# Felis catus HNRNPDL, RRM domain-containing protein

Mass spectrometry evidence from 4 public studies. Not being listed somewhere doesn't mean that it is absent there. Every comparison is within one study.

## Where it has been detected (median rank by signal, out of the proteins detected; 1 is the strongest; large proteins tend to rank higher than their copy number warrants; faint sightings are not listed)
• oocytes | #940 of 3200 (1 study)
• brain | #720 of 1300 (1 study)
• skeletal muscle | #1100 of 2100 (1 study)
• connective tissue | #1200 of 1800 (1 study)
• renal medulla | #1400 of 2400 (1 study)
• renal cortex | #1800 of 2600 (1 study)